# Bloc1s5 (Biogenesis of lysosome-related organelles complex 1 subunit 5) in Rattus norvegicus

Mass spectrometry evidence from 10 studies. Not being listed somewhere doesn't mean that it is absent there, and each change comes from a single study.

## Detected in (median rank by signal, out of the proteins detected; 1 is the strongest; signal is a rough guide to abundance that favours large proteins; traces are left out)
  kidney tubules [rank 2600 of 5900 (1 study)]
  kidney [rank 3000 of 7600 (2 studies, 2000 to 4000)]
  oligodendrocyte precursor cells [rank 2300 of 3400 (1 study)]
  NR8383 cells [rank 3400 of 6000 (1 study)]
  heart [rank 3800 of 6500 (2 studies, 3400 to 4200)]
  cultured neuronal cells [rank 4200 of 6300 (1 study)]
  INS-1E cells [rank 5400 of 10000 (1 study)]
  primitive heart tube [rank 4700 of 7100 (1 study)]
  heart primordium [rank 4900 of 7200 (1 study)]

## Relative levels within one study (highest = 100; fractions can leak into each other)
  fractions of INS-1E cells: cytoplasm 100, whole 36, membranes 11

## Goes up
  hippocampus of young (1.5-month-old) male rats; NHE6 knockout vs wild type: 1.4-fold (n=7)

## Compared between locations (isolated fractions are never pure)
  Rattus norvegicus INS-1E cells; cytoplasm vs total lysate: 1.8-fold higher (n=3)
  Rattus norvegicus INS-1E cells; membrane fraction vs total lysate: 4-fold lower (n=3)